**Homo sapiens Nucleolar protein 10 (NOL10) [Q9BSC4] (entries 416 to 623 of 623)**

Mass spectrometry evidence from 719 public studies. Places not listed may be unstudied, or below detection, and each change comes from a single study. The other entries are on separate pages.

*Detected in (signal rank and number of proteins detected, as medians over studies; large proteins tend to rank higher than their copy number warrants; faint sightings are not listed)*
* endothelial colony forming cells  #4500 of 8300 (1 study)
* SaOS-2 cells  #4200 of 7000 (1 study)
* head and neck squamous cell carcinoma tumor  #4800 of 9200 (1 study)
* memory T cells  #3700 of 5500 (1 study)
* astrocytes (Homo sapiens with Human immunodeficiency virus 1 with Severe acute respiratory syndrome coronavirus 2)  #3800 of 5600 (1 study)
* astrocytes (Homo sapiens with Severe acute respiratory syndrome coronavirus 2)  #3800 of 5600 (1 study)
* neurons  #3900 of 5800 (1 study)
* double-positive cells  #3900 of 5800 (1 study)
* low-grade serous ovarian carcinoma cell lines  #3800 of 5500 (1 study)
* midbrain organoids  #4100 of 6300 (1 study)
* brain microvascular endothelial cells  #4200 of 6300 (2 studies, 3200 to 5200)
* induced neurons  #4600 of 7600 (3 studies, 3200 to 4700)
* metastatic pancreatic ductal adenocarcinoma tumor  #4500 of 7000 (1 study)
* retinal pigment epithelium  #4500 of 7100 (1 study)
* organotypic epidermis  #4400 of 6700 (1 study)
* placenta barrier model  #4900 of 7200 (1 study)
* medulloblastoma  #5200 of 8200 (1 study)
* pancreatic tumor  #5200 of 8200 (2 studies, 5100 to 5400)
* medulloblastoma tumor  #5300 of 8300 (1 study)
* microglia  #5000 of 7200 (1 study)
* iPSC-derived astrocytes (Homo sapiens with JC polyomavirus)  #5200 of 7600 (1 study)
* articular chondrocytes  #5000 of 7200 (1 study)
* ovarian tumor  #5400 of 8100 (2 studies, 4800 to 6100)
* iPSC-derived macrophages  #5900 of 9100 (1 study)

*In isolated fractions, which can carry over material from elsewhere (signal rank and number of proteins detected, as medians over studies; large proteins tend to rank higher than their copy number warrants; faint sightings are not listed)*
* H1299 cells, nuclear inclusions  #140 of 3300 (1 study)
* MDA-MB-231 cells, mitochondria  #260 of 2100 (1 study)
* Huh7 cells, nucleus  #390 of 4200 (1 study)
* T47D cells, mitochondria  #310 of 2100 (1 study)
* U2OS cells, chromatin  #450 of 3600 (2 studies, 300 to 590)
* HEK293 cells, chromatin  #520 of 4500 (1 study)
* MCF-12F cells, mitochondria  #360 of 2100 (1 study)
* HCT116 cells, nucleoli  #250 of 970 (1 study)
* HCT116 cells, nucleus  #530 of 3700 (2 studies, 300 to 760)
* HEK293T cells, microsomes  #710 of 6400 (1 study)
* HAP1 cells, nucleus  #510 of 2400 (1 study)
* HEK293 cells, Sarkosyl-soluble fraction  #610 of 3300 (1 study)
* naive pluripotent stem cells, chromatin  #830 of 5600 (1 study)
* foreskin fibroblasts, nucleus  #750 of 4500 (1 study)
* KBM-7 cells, chromatin  #660 of 3200 (1 study)
* RPE1 cells, chromatin  #910 of 4600 (1 study)
* iPSC-derived cardiac fibroblast matrix, decellularized extracellular matrix  #1100 of 5700 (1 study)
* HEK293 cells, nucleoplasm  #970 of 3400 (1 study)
* MDA-MB-231 cells, nucleus  #1200 of 4600 (1 study)
* fibroblasts, nucleus (Homo sapiens with Murine respirovirus)  #1600 of 6600 (1 study)
* HEK293F cells, nucleus  #1400 of 5100 (1 study)
* fibroblasts, nucleus  #1700 of 6600 (1 study)
* IMR-90 cells, insoluble fraction  #2100 of 7300 (1 study)

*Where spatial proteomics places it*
* nucleus  U2OS cells, NCI-H1568 cells, NCI-H1975 cells, NCI-H2009 cells, NCI-H727 cells, Flp-In 293 cells, SGBS preadipocytes, iNeurons, HCT116 cells, CFBE41o- cells
* nucleus, including nucleolus  HCC827 cells, MCF7 cells, NCI-H322 cells, U251 cells

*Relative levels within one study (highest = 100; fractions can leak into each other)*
* induced pluripotent stem cells 100, embryoid bodies 82, foreskin fibroblasts 55
* ME-1 cells 100, HEL92.1.7 cells 86, PLB-985 cells 73, KG-1 cells 63, down to OCI-AML3 cells 30
* KYSE-270 cells 100, SU.86.86 cells 79, TT cells 28, COR-L24 cells 27
* induced pluripotent stem cells 100, iPSC-derived endothelial cells 21, HUVEC 17
* vertebra 100, skull 54, pelvis 37
* HCT116 cells 100, U2OS cells 86, HEK293T cells 72, RPE1 cells 43
* HepG2 cells 100, HuH-1 cells 99, SNU-182 cells 85, HLE cells 81, down to Huh7 cells 37
* K562 cells 100, Jurkat cells 93, SK-MEL-147 cells 82, NCI-H2030 cells 81, down to MCF7 cells 45
* SW1990 cells 100, MIA PaCa-2 cells 38, HPAC cells 26, PANC-1 cells 25, down to Panc 10.05 cells 11
* HepG2 cells 100, HuH-1 cells 100, SNU-182 cells 85, HLE cells 82, down to Huh7 cells 37
* fractions of neural stem cells: nucleus 100, whole 30, cytosol 29
* fractions of HEK293T cells: microsomes 100, REEP5-positive ER membrane vesicles 40, whole 35

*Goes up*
* dBET6-resistant vs parental [human A1847 ovarian cancer cells]: 8.4x (n=4)
* thalidomide-degrader-resistant vs parental [human A1847 ovarian cancer cells]: 9.1x (n=4)
* EBV infection (2 days) vs uninfected [primary B cells isolated from human peripheral blood and cultured]: 1.3x (n=3)
* EBV infection (4 days) vs uninfected [primary B cells isolated from human peripheral blood and cultured]: 1.4x (n=3)
* TNFa-mix vs untreated [human Caco-2 cells]: 2.2x (n=6)
* colorectal cancer tumor vs adjacent normal tissue [colon tissue from colorectal cancer patients]: 2x (n=45)
* invasive carcinoma vs FOXJ1-negative epithelium [laser-microdissected epithelial cells from human fallopian tube lesions and high-grade serous carcinoma]: 2.7x (n=6)
* auranofin vs untreated control [human HCT116 colorectal carcinoma cells]: 1.5x (n=3)
* cPDS vs untreated [human HEK293T cells]: 1.7x (n=5)
* MLN4924 vs DMSO in complete medium [human HEK293T cells]: 1.7x (n=4)
* narciclasine (24 h) vs DMSO [human HMC3 microglial cells]: 1.6x (n=3)
* 50 µM mitragynine (24 h) vs DMSO vehicle [human HT-29 colorectal adenocarcinoma cells]: 1.6x (n=5)
* MERS-CoV infection (24 h) vs mock [human Huh7 hepatoma cells]: 1.3x (n=3)
* iPSC 201B7 vs parental dermal fibroblasts [human induced pluripotent stem cells 201B7 vs human dermal fibroblasts HDF1388 in culture]: 2.9x (n=3)
* day 4 of differentiation vs day 0 iPSCs [human Ff-I01 iPSCs differentiated into hepatocyte-like cells in 2D culture]: 1.3x (n=2)
* day 7 of differentiation vs day 0 iPSCs [human Ff-I01 iPSCs differentiated into hepatocyte-like cells in 2D culture]: 1.9x (n=3)
* classical Hodgkin lymphoma cells vs small lymphocytic lymphoma cells [laser-microdissected cells from FFPE lymph node tissue of a patient with composite lymphoma]: 2.7x (n=4, technical repeats)
* stimulation (anti-CD3/CD28, IL-12, IL-18, 18 h) vs IL-2 only [IL-2 expanded human MAIT cells isolated from blood and cultured]: 1.9x (n=4)
* 12 h after enzymatic dissociation vs undissociated monolayer [human induced pluripotent stem cell-derived retinal pigment epithelium monolayers]: 1.6x (n=3)
* 48 h after enzymatic dissociation vs undissociated monolayer [human induced pluripotent stem cell-derived retinal pigment epithelium monolayers]: 1.6x (n=3)
* 10 µM TBBPA vs DMSO (8 days) [in vitro differentiated human SGBS adipocytes]: 1.6x (n=4)
* TBXT-inhibiting DARPin D4 vs control DARPin E3_5, both with non-targeting sgRNA [human UM-Chor1 chordoma cells expressing Cas9]: 1.7x (n=3)

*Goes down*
* 6 Gy irradiation (48 h) vs untreated, in PBRM1 knockout cells [human 1BR3-hTERT immortalized fibroblasts]: 1.4x (n=2)
* 22Rv1 prostate cancer cells vs benign RWPE-1 cells, both in MEM [human 22Rv1 prostate cancer cells vs human RWPE-1 benign prostate epithelial cells]: 1.7x (n=3)
* PR8 wild-type influenza A virus infection vs mock [human A549 cells]: 1.7x (n=6)
* PR8 virus with NS1 F103/M106 infection vs mock [human A549 cells]: 2.1x (n=6)
* osteogenic induction for 14 days vs growth medium (day 0), mock control cells [human ASC/TERT1 adipose-derived mesenchymal stem cells carrying an empty vector]: 2.9x (n=3)
* osteogenic induction for 14 days vs growth medium (day 0), control shRNA cells [human ASC/TERT1 adipose-derived mesenchymal stem cells carrying a control shRNA vector]: 2x (n=3)
* 24 h after induction vs uninduced, both DMSO vehicle [chromatin fraction of human BLaER1 cells]: quantified only in 0 h DMSO (n=3)
* day 43 vs day 0 of differentiation [human cerebral organoids derived from stem cells]: 1.6x (n=4)
* day 70 vs day 0 of differentiation [human cerebral organoids derived from stem cells]: 1.7x (n=4)
* day 120 vs day 0 of differentiation [human cerebral organoids derived from stem cells]: 1.6x (n=4)
* cortical organoids (IDMA medium) vs undifferentiated iPSCs [10-week cortical organoids differentiated from human induced pluripotent stem cells vs human induced pluripotent stem cells (UCLiOO017-A-1 line)]: 5.5x (n=3)
* cortical organoids (BrainPhys medium) vs undifferentiated iPSCs [10-week cortical organoids differentiated from human induced pluripotent stem cells vs human induced pluripotent stem cells (UCLiOO017-A-1 line)]: 15x (n=3)
* STM METTL3 inhibitor vs DMSO [cultured human cells]: 1.4x (n=4)
* 14 days of differentiation (PBS) vs undifferentiated [human neural stem cells differentiated in culture for 14 days vs human neural stem cells in culture]: 2x (n=3)
* polychromatophilic stage vs late basophilic stage [FACS-sorted erythroid cells from in vitro differentiation of human CD34+ hematopoietic stem and progenitor cells]: 1.7x (n=4)
* orthochromatic stage vs polychromatophilic stage [FACS-sorted erythroid cells from in vitro differentiation of human CD34+ hematopoietic stem and progenitor cells]: 2.1x (n=4)
* CSC-enriched spheroids in serum-free 3D culture vs adherent parental cells in serum-containing medium [human HCT116 colorectal cancer cells]: 2.1x (n=3)
* chronic heat stress 39 °C for 4 days vs 37 °C, Hsp90α knockout [human HEK293T cells]: 2x (n=3)
* chronic heat stress 39 °C for 4 days vs 37 °C, Hsp90β knockout [human HEK293T cells]: 1.7x (n=3)
* cysteine-free medium vs complete medium (24 h) [human HEK293T cells]: 1.9x (n=4)
* sodium butyrate (0.5 mM, 5 days) vs undifferentiated [human HL-60 clone 15 cells]: 2.1x (n=4)
* sodium butyrate plus IL-5 (5 days) vs undifferentiated [human HL-60 clone 15 cells]: 1.9x (n=4)
* miR-940 overexpression vs control pre-miR transfection [human HT-1080 fibrosarcoma cells]: 3.4x (n=4)
* Zika virus infection vs mock, in empty-vector control cells [human Huh7.5 hepatoma cells transduced with lentivirus]: 2.1x (n=4)
* dengue virus 2 infection vs mock, in empty-vector control cells [human Huh7.5 hepatoma cells transduced with lentivirus]: 2.1x (n=5)
* day 7 vs day 0 of differentiation [human imBMEP-A immortalized bone marrow erythroid progenitor cells]: 4x (n=8)
* Ngn2-induced neurons (18 days) vs hiPSCs [human hiPSC-derived Ngn2-induced neurons vs human hiPSCs]: 4x (n=2)
* day 1 vs day 0 of neuronal differentiation [H9 human embryonic stem cells differentiating into induced neurons by NGN2 induction]: 2.2x (n=2)
* day 2 vs day 0 of neuronal differentiation [H9 human embryonic stem cells differentiating into induced neurons by NGN2 induction]: 3x (n=2)
* day 4 vs day 0 of neuronal differentiation [H9 human embryonic stem cells differentiating into induced neurons by NGN2 induction]: 3.5x (n=2)
* day 6 vs day 0 of neuronal differentiation [H9 human embryonic stem cells differentiating into induced neurons by NGN2 induction]: 4.4x (n=2); this study has 3 more such comparisons
* 9 days of differentiation vs undifferentiated iPSCs [human iPSC-derived NGN2-induced glial-free excitatory neurons (igNeurons) differentiated from iPSCs]: quantified only in iPSC day 0 (n=3)
* day 7 of neuronal induction vs undifferentiated iPSCs [human iPSC-derived cells carrying doxycycline-inducible NGN2, cultured feeder-free]: 2.2x (n=3)
* day 14 of neuronal induction vs undifferentiated iPSCs [human iPSC-derived cells carrying doxycycline-inducible NGN2, cultured feeder-free]: 2.1x (n=3)
* day 60 vs day 5 of maturation, cTnC D65A mutant [human iPSC-derived cardiomyocytes]: 2.7x (n=3)
* iPSC-derived endothelial cells (day 21) vs undifferentiated iPSCs [human iPSC-derived endothelial cells vs human induced pluripotent stem cells]: 3.8x (n=3)
* day 17 of differentiation vs day 0 [human induced pluripotent stem cells differentiated into keratinocytes in culture]: 3.1x (n=5)
* day 7 of neuronal differentiation vs undifferentiated iPSCs [human KOLF2.1J iPSCs differentiated into neurons in culture]: 2.3x (n=5)
* day 10 of neuronal differentiation vs undifferentiated iPSCs [human KOLF2.1J iPSCs differentiated into neurons in culture]: 3.7x (n=5)
* day 14 of neuronal differentiation vs undifferentiated iPSCs [human KOLF2.1J iPSCs differentiated into neurons in culture]: 3.5x (n=5)
* day 21 of neuronal differentiation vs undifferentiated iPSCs [human KOLF2.1J iPSCs differentiated into neurons in culture]: 3.6x (n=5)
* day 28 of neuronal differentiation vs undifferentiated iPSCs [human KOLF2.1J iPSCs differentiated into neurons in culture]: 5.3x (n=5)
* day 17 of differentiation vs day 0 iPSCs [human Ff-I01 iPSCs differentiated into hepatocyte-like cells in 2D culture]: 1.4x (n=2)
* day 21 of differentiation vs day 0 iPSCs [human Ff-I01 iPSCs differentiated into hepatocyte-like cells in 2D culture]: 1.9x (n=3)
* ATP6V1E1 knockdown vs non-targeting control [lysosomes isolated by Lyso-IP from human K562 CRISPRi cells (total lysosomal extract)]: 2x (n=3)
* 10 nM R1881 vs ethanol vehicle [human LNCaP cells grown in charcoal-stripped serum medium]: 1.8x (n=3)
* day 15 of differentiation vs day 0, wild type [human LUHMES cells differentiated towards neurons in culture]: 3.9x (n=3)
* TGF-β1 (10 days) vs untreated [human MCF10A cells]: 1.6x (n=2)
* long-term estrogen-deprived (LTED) vs parental, both serum-starved and unstimulated [human MCF7 breast cancer cells]: 1.5x (n=3)
* long-term estrogen-deprived (LTED) cells in their own estrogen-free medium vs parental cells in normal medium [human MCF7 breast cancer cells]: 1.7x (n=3)
* palbociclib (7 days) vs DMSO, in serum-containing medium [human MDA-MB-231 breast cancer cells]: 2.7x (n=2)
* palbociclib (7 days) vs DMSO, serum-free medium for the last 24 h [human MDA-MB-231 breast cancer cells]: 2.1x (n=3)
* actinomycin D (18 h) vs untreated [human MDA-MB-231 breast cancer cells]: 1.7x (n=5)
* day 21 neural stem cells vs day 0 iPSCs [3D neural stem cell spheroids derived from human SBAD2 iPSCs by neural induction vs human SBAD2 induced pluripotent stem cells]: quantified only in hiPSC D0 (n=5)
* RMC-7977 (168 h) vs DMSO [human PANC-1 pancreatic cancer cells]: 1.6x (n=3)
* 500 nM brequinar (7 days) vs DMSO [human PaTu-8902 pancreatic cancer cells]: 1.4x (n=3)
* 5 uM brequinar (7 days) vs DMSO [human PaTu-8902 pancreatic cancer cells]: 2.4x (n=3)
* day 3 vs day 0 of neuronal induction, 2D culture [human ReNcell neural stem cells differentiated into neurons]: 1.6x (n=2)
* day 8 vs day 0 of neuronal induction, 2D culture [human ReNcell neural stem cells differentiated into neurons]: 2.1x (n=2)
* day 18 vs day 0 of neuronal induction, 2D culture [human ReNcell neural stem cells differentiated into neurons]: 2x (n=2)
* day 3 vs day 0 of neuronal induction, 3D culture [human ReNcell neural stem cells differentiated into neurons]: 1.5x (n=2)
* differentiated vs undifferentiated, wild type [human SH-SY5Y neuroblastoma cells]: 2.2x (n=3)
* retinoic acid in 3% FBS for 6 days vs undifferentiated [human SH-SY5Y neuroblastoma cells]: 2.1x (n=3)
* retinoic acid then retinoic acid plus TPA in 3% FBS for 6 days vs undifferentiated [human SH-SY5Y neuroblastoma cells]: 2.3x (n=3)
* 500 nM decitabine vs untreated [human SKOV3-IP1 ovarian cancer cells]: 1.6x (n=3)
* 8 days vs 0 min of differentiation [human pluripotent stem cells differentiating into cerebral organoids]: 1.4x (n=4)
* PMA-differentiated M0 macrophages vs undifferentiated THP-1 monocytes [PMA-differentiated human THP-1 macrophages vs human THP-1 cells]: 1.7x (n=3)
* lytic reactivation vs latent, both UV-crosslinked [XRNAX interphase extracts from KSHV-infected human TREx-BCBL1-RTA cells]: quantified only in latent UV (n=2)
* aging vs control [human WI-38 fibroblast cells]: 2.1x

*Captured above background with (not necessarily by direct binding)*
* GFP-ELOF1 pull-down vs GFP alone, untreated [GFP pull-downs from chromatin-enriched fractions of human cells]: quantified only in ELOF1 (n=4)
* GFP-ELOF1 pull-down vs GFP alone, after UV [GFP pull-downs from chromatin-enriched fractions of human cells]: quantified only in ELOF1 UV (n=4)
* mutant GFP-ELOF1 pull-down vs GFP alone, untreated [GFP pull-downs from chromatin-enriched fractions of human cells]: quantified only in ELOF1 mutant (n=4)
* mutant GFP-ELOF1 pull-down vs GFP alone, after UV [GFP pull-downs from chromatin-enriched fractions of human cells]: quantified only in ELOF1 mutant UV (n=4)
* guanidine-extracted ECM-enriched fraction vs tissue lysis buffer soluble fraction [engineered vascular tissues (fibrin-based 3D hydrogels) from primary human aortic smooth muscle cells, deglycosylated]: 6.1x (n=7)
* ADAR1 p110 wild-type bait vs GFP control bait, no interferon [tagged-bait pull-downs from human Flp-In T-REx 293 cells]: quantified only in p110 WT untreated (n=3)
* ADAR1 p110 wild-type bait vs GFP control bait, interferon treated [tagged-bait pull-downs from human Flp-In T-REx 293 cells]: quantified only in p110 WT IFN (n=3)
* ADAR1 p150 wild-type bait vs GFP control bait, interferon treated [tagged-bait pull-downs from human Flp-In T-REx 293 cells]: quantified only in p150 WT IFN (n=3)
* BirA-ADAR1 p110 vs BirA-GFP, both poly(I:C) treated [BioID proximity-labeling pull-downs from human Flp-In T-REx 293 cells]: quantified only in p110 poly(I:C) (n=3)
* DDX5 IP vs IgG IP, mock-infected [anti-DDX5 immunoprecipitates from human HCT116 cells]: quantified only in Mock DDX5 (n=2)
* DDX5 IP vs IgG IP, SINV-infected [anti-DDX5 immunoprecipitates from human HCT116 cells]: quantified only in SINV DDX5 (n=3)
* UTP4-GFP pull-down vs control [anti-GFP pull-downs from human HCT116 cells]: 3.1x (n=3)
* TSR1-GFP pull-down vs untagged control [anti-GFP pull-downs from human HCT116 cells]: 2.7x (n=3)
* PES1-GFP pull-down vs untagged control [anti-GFP pull-downs from human HCT116 cells]: 3.6x (n=5)
* RPN11-tag pull-down vs untagged wild-type control, both crosslinked [streptavidin pull-downs from human HCT116 cells]: quantified only in RPN11 bait (n=2)
* G73,74A FUBI-eS30-StHA pull-down vs HASt-GFP pull-down [StrepTactin pull-downs from human HEK293 Flp-In T-REx cells]: quantified only in G73,74A mutant (n=3)
* G74V FUBI-eS30-StHA pull-down vs HASt-GFP pull-down [StrepTactin pull-downs from human HEK293 Flp-In T-REx cells]: quantified only in G74V mutant (n=3)
* full-length RNPS1-TurboID vs NLS-TurboID control [streptavidin pull-downs of biotinylated proteins from human HEK293 Flp-In T-REx cells expressing FLAG-TurboID constructs]: quantified only in RNPS1 full-length (n=4)
* full-length RNPS1-UltraID vs NLS-UltraID control [streptavidin pull-downs of biotinylated proteins from human HEK293 Flp-In T-REx cells expressing Myc-UltraID constructs]: 24x (n=4)
* Flag-GNL3 pull-down vs Flag vector control pull-down [anti-Flag pull-downs from human HEK293 cells stably expressing Flag vector or Flag-GNL3]: quantified only in Flag-GNL3 (n=3)
* anti-CCT3 IP vs mock IgG IP, nuclear fraction [pull-downs from the nuclear fraction of DSP-crosslinked human HEK293-F cells]: quantified only in nucleus CCT3 (n=4)
* BmTyr with Cu labeling vs untransfected [human HEK293T cells, nucleus proximity-labeling samples]: quantified only in BmTyr Cu (n=3)
* organic solvent extraction followed by Ti4+-IMAC capture vs total cell lysate [human 293T cells]: 16x (n=3)
* organic solvent extraction of cross-linked nucleic acid-protein complexes vs total cell lysate [human 293T cells]: 4.4x (n=3)
* ZBTB11-GFP pull-down vs GFP alone [anti-GFP chromatin pull-downs from human HEK293T cells with doxycycline-induced GFP-tagged protein]: quantified only in ZBTB11-GFP (n=2)
* CEP70 CC1-2 fragment pull-down vs RAF1 control pull-down [anti-FLAG pull-downs from human HEK293T cells transfected with N-terminal Strep-Flag-tagged constructs]: quantified only in CEP70 CC1-2 (n=6)
* BBS4-GFP pull-down vs GFP alone [anti-GFP pull-downs from human HEK293T cells transfected with GFP constructs]: quantified only in BBS4 bait (n=4)
* BBS6-GFP pull-down vs GFP alone [anti-GFP pull-downs from human HEK293T cells transfected with GFP constructs]: quantified only in BBS6 bait (n=4)
* anti-DCAF1 pull-down vs IgG pull-down, VPR08 (150)-treated cells [immunoprecipitates from human JJN3 myeloma cells]: quantified only in DCAF1 VPR08 150 (n=3)
* EV RNA-tagged pull-down vs control, 3 h co-incubation [RNA-binding protein pull-downs from human Jurkat T cells co-incubated with EVs from RBE cells]: 5.4x (n=3)
* AATF pull-down vs normal IgG control [anti-AATF immunoprecipitates from human KMS-27 multiple myeloma cells vs anti-IgG immunoprecipitates from human KMS-27 multiple myeloma cells]: quantified only in AATF IP (n=4)
* Flag-Tet2CD pull-down vs empty vector pull-down [anti-FLAG pull-downs from human SW620 colon cancer cells]: quantified only in SW620 Tet2CD (n=3, technical repeats)
* GFP-FAM111A wild type with doxycycline vs no doxycycline [GFP-Trap pull-downs from human U2OS cells with doxycycline-inducible GFP-FAM111 constructs]: 7.8x (n=3)
* anti-SUMO2/3 IP vs control IgG IP, in SENP3 knockout cells [immunoprecipitates from human U2OS cells]: 2.7x (n=3)

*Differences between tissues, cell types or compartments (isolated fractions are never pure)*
* nucleus vs cytosol, resting cells [Homo sapiens CD4+ T cells]: 6.5x higher (n=3)
* nucleus vs cytoplasm in mock-infected cells [Homo sapiens cultured cells]: quantified only in mock nucleus (n=4)
* FOXJ1-positive vs FOXJ1-negative epithelium [laser-microdissected epithelial cells from human fallopian tube lesions and high-grade serous carcinoma]: 2.4x lower (n=25)
* fibroblasts vs iPSCs [Homo sapiens]: 1.8x lower (n=3)
* foreskin fibroblasts vs HS980 embryonic stem cells [Homo sapiens]: 1.4x lower (n=3)
* nuclear vs cytoplasmic fraction, mock-infected [Homo sapiens foreskin fibroblasts]: quantified only in Nucleus mock (n=3)
* HCT116 vs HCT15 cells, both with BSA vehicle [Homo sapiens]: 2.1x higher (n=6)
* microsomes vs cell lysate [human HEK293T cells expressing cleavable epitope-tagged REEP5]: 2.7x higher (n=3)
* microsomes vs cell lysate [human HEK293T cells expressing cleavable epitope-tagged SEC61b]: 2x higher (n=3)
* HepG2 cells vs PH5CH hepatocytes [Homo sapiens]: 2x higher (n=3)
* HLE cells vs PH5CH hepatocytes [Homo sapiens]: 1.7x higher (n=3)
* HUVECs vs iPSCs [Homo sapiens]: 5x lower (n=3)
* liver sinusoidal endothelial cells vs hepatocytes [Homo sapiens]: 3.3x higher (n=3)
* monocytes vs CD8+ T cells [Homo sapiens]: 1.8x lower (n=4)
* nucleus vs whole cell input [human neural stem cells]: 2.8x higher (n=4)
* nucleus vs cytosol [human neural stem cells]: 3.5x higher (n=4)
* SCC-25 cells vs HSC-6 cells [Homo sapiens]: 1.8x lower (n=3)

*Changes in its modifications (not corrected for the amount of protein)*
* S19 phosphorylation (Q9BSC4): vvDD-IL2 vaccinia virus infection vs mock [human PANC-1 pancreatic carcinoma cells]: 1.6x lower (n=4)
* S475 phosphorylation (Q9BSC4): 30 min anti-IgM stimulation vs unstimulated, both with DMSO solvent [human BL-2 Burkitt lymphoma cells]: 2.1x higher (n=2)
* S607 phosphorylation (Q9BSC4): vvDD-IL2 vaccinia virus infection vs mock [human PANC-1 pancreatic carcinoma cells]: 1.8x lower (n=4)
* S607 phosphorylation (Q9BSC4): 4 days vs 0 min of differentiation [human pluripotent stem cells differentiating into cerebral organoids]: 2.1x lower (n=4)
* S607 phosphorylation (Q9BSC4): 8 days vs 0 min of differentiation [human pluripotent stem cells differentiating into cerebral organoids]: 2.5x lower (n=4)